Solanum lycopersicum AN34 Annexin

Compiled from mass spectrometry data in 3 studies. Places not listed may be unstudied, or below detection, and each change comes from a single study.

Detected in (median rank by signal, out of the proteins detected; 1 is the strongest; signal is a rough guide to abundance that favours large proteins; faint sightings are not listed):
- stamen — no. 220 of 2100 (1 study)
- leaf — no. 770 of 2100 (1 study)

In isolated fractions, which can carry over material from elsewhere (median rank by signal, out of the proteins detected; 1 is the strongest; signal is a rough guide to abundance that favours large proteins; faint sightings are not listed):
- phloem exudate — no. 60 of 1900 (1 study)